## Drosophila melanogaster Attacin-C (AttC)

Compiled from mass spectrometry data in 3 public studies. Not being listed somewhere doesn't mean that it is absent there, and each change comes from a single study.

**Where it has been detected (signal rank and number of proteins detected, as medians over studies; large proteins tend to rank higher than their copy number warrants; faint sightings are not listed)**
• prepupa — no. 1600 of 6900 (1 study)
• larva — no. 2900 of 5000 (1 study)

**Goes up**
• fat body of third instar Drosophila melanogaster larvae; POLγ exonuclease-deficient mtDNA mutator vs tamas wild-type control: 3.6× (n=4)
• whole third instar Drosophila melanogaster larvae; POLγ exonuclease-deficient mtDNA mutator vs tamas wild-type control: 5.1× (n=4)
• Drosophila melanogaster prepupae; Lsp2 knockdown vs control: 2.1× (n=6)

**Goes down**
• adult female Drosophila melanogaster at day 4; Lsp2 RNAi vs lacZ RNAi control: 1.7× (n=6)

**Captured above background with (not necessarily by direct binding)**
• biotinylated proteins pulled down from larval hemolymph of Drosophila melanogaster expressing a biotin ligase in the fat body; Golgi Mgat2-TurboID vs cytosolic V5-TurboID: 19× (n=3)